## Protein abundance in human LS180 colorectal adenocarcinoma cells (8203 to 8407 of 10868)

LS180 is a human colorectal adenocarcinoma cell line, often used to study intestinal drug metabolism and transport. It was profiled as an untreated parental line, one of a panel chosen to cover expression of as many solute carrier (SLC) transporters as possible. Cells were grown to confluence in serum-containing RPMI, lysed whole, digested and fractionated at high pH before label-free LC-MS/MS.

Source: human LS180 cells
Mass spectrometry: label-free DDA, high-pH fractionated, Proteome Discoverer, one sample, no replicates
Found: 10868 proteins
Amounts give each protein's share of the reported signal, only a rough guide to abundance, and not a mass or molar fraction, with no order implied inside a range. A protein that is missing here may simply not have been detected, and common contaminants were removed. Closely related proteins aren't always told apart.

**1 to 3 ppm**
ABHD15
ABHD17A
ACE
ADGRG6
ADIPOR2
AMOTL1
ANAPC10
ANKRD13D
AOC1
APOBEC3F
ARAP2
ARHGAP24
ATP10D
ATP1A3
AZI2
BCL2L15
BDP1
BMP1
BNIP3
BOD1
BTBD1
C19orf12
C2orf76
C3orf33
CACNA2D1
CCDC167
CCDC71
CCDC71L
CCN2
CCNC
CCNDBP1
CDCA4
CDPF1
CENPM
CEP89
CHD5
COL1A2
CPEB2
CRAMP1
CTDSPL
DCLRE1C
DEF8
DERL2
DGCR2
DIPK1A
DOLK
DPY19L3
DQX1
ELAVL2
ENTPD5
ETS2
FAM193B
FAM89A
FBXW2
FBXW7
FGFR4
FHL1
FMN1
FOXA2
FST
GALC
GANC
GAS2L1
GID4
GRIP1
HECW2
HNF1B
HSP90AB3P
IQCB1
ITGA7
ITPRIPL2
KALRN
KATNAL1
KAZN
KCT2
KCTD12
KCTD20
KIAA0586
KIF24
KIFC3
KLHL21
LAMA4
LFNG
LIN37
LOXL2
LPIN2
LRIG3
LRP12
MAMLD1
MARK4
MBTPS2
MEX3A
MEX3C
MFSD8
MGAT4B
MKNK2
MKS1
MNT
MNX1
MOXD1
MSL3
MTFR2
MYNN
NBEA
NCKAP5L
NKAPD1
NTAQ1
NUDT14
ODAD4
OGFRL1
OVOL2
P2RX4
PBX1
PDZK1
PERP
PHF19
PIGB
PIGQ
PITPNM3
PLAAT4
PLXDC2
POLR3K
PPARG
PPP1R14C
PRKAA2
PRR15
PRRG4
PTPDC1
PYGO2
RABL2B
RARRES1
RASA4B
RBM23
RBPMS
RCAN3
REV3L
RGPD5
RNF166
RNF168
RNF216
RNF4
RPS6KC1
SDHAF1
SEC61A2
SECISBP2L
SELENON
SERINC1
SERPINA5
SETD1B
SIX4
SLAIN1
SLC25A33
SLC26A2
SLCO4A1
SLX4IP
SMPD1
SPATA33
SPIDR
SSBP3
STRIP2
STYX
SUOX
SUV39H1
TAB3
TAF1C
TCHP
TIFA
TLCD1
TMEM143
TMEM168
TMEM19
TMEM39A
TMEM50B
TMEM62
TMEM67
TMTC2
TNFRSF10D
TNFRSF21
TNK2
TOPORS
TRDMT1
TRIM68
TUSC2
UBE2J2
UGT2B7
WDTC1
YAE1
YY1AP1
ZBTB3
ZBTB43
ZCCHC2
ZCRB1
ZEB1
ZFP30
ZMYM6
ZNF12
ZNF160
ZNF329
ZNF397
ZNF430
ZNF45
ZNF518A
ZNF625
ZNF649
ZNF653